Title: Macaca mulatta Transcobalamin-2 (TCN2) [F7G1U8]

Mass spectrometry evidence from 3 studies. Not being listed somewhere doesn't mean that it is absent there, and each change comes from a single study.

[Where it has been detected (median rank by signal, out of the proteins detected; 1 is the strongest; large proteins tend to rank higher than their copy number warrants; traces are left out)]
- seminal plasma	no. 240 of 1600 (1 study)
- femoral artery	no. 840 of 3500 (1 study)
- cerebrospinal fluid	no. 420 of 750 (1 study)
- skin of back	no. 3000 of 5300 (1 study)
- kidney	no. 4100 of 5900 (1 study)